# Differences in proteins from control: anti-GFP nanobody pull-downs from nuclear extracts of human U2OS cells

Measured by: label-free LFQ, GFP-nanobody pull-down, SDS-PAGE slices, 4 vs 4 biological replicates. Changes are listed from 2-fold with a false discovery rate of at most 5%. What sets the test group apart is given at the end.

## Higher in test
  ERCC4 DNA repair endonuclease XPF [Q92889]: 28×, 4/4 agree
  RAD54L2 Helicase ARIP4 [Q9Y4B4]: 24×, 4/4 agree
  SLX4 Structure-specific endonuclease subunit SLX4 [Q8IY92]: 11×, 4/4 agree
  PML_Fragment_100_SUMO1: 10×, 4/4 agree
  SETX Probable helicase senataxin [Q7Z333]: 8.3×, 4/4 agree
  ZNF451 E3 SUMO-protein ligase ZNF451 [Q9Y4E5]: 5.6×, 4/4 agree
  PIAS2 E3 SUMO-protein ligase PIAS2 [O75928]: 4.5×, 4/4 agree
  SIMC1 SUMO-interacting motif-containing protein 1 [Q8NDZ2]: 4.3×, 4/4 agree
  PIAS3 E3 SUMO-protein ligase PIAS3 [Q9Y6X2]: 3.9×, 4/4 agree
  SUMO1 Small ubiquitin-related modifier 1 [P63165]: 3.8×, 4/4 agree
  PIAS4 E3 SUMO-protein ligase PIAS4 [Q8N2W9]: 3.4×, 4/4 agree
  MORC3 MORC family CW-type zinc finger protein 3 [Q14149]: 3.1×, 4/4 agree
  PIAS1 E3 SUMO-protein ligase PIAS1 [O75925]: 3×, 4/4 agree
  PPP2R1A Serine/threonine-protein phosphatase 2A 65 kDa regulatory subunit A alpha isoform [P30153]: 2.9×, 4/4 agree
  ZMYM5 Zinc finger MYM-type protein 5 [Q9UJ78]: 2.9×, 4/4 agree
  MDN1 Midasin [Q9NU22]: 2.6×, 4/4 agree
  ZNF106 Zinc finger protein 106 [Q9H2Y7]: 2.6×, 4/4 agree
  ZNF496 Zinc finger protein 496 [Q96IT1]: 2.3×, 4/4 agree
  WDR36 WD repeat-containing protein 36 [Q8NI36]: 2.3×, 4/4 agree
  RSL1D1 Ribosomal L1 domain-containing protein 1 [O76021]: 2.2×, 4/4 agree
  CCT6A T-complex protein 1 subunit zeta [P40227]: 2.2×, 4/4 agree
  TEX10 Testis-expressed protein 10 [Q9NXF1]: 2.1×, 4/4 agree
  SENP3 Sentrin-specific protease 3 [Q9H4L4]: 2.1×, 4/4 agree
  HSPD1 60 kDa heat shock protein, mitochondrial [P10809]: 2.1×, 4/4 agree

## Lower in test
  AKAP8L A-kinase anchor protein 8-like [Q9ULX6]: 2×, 4/4 agree

The comparison: 1 uM arsenic for 2 h vs untreated. PML nuclear bodies were purified with anti-GFP nanobody beads from PML-knockout U2OS cells re-expressing YFP-tagged PML isoform V, either untreated or exposed to 1 µM arsenic for 2 hours. Arsenic binds PML and triggers its modification by SUMO and then ubiquitin, which leads to extraction of PML from the bodies and its degradation by the proteasome. Comparing the two purifications shows which partners are recruited to or lost from PML bodies early in this process.

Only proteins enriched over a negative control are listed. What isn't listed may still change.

SUMO pathway components rise together after arsenic: all four PIAS SUMO ligases, ZNF451, SUMO1 and a SUMO1-modified PML peptide, alongside the SUMO-binding protein SIMC1 and the protease SENP3. The structure-specific nuclease ERCC4 (XPF), its scaffold partner SLX4 and the helicase RAD54L2 show some of the largest increases. These values report association with purified PML bodies, not changes in total cellular protein levels.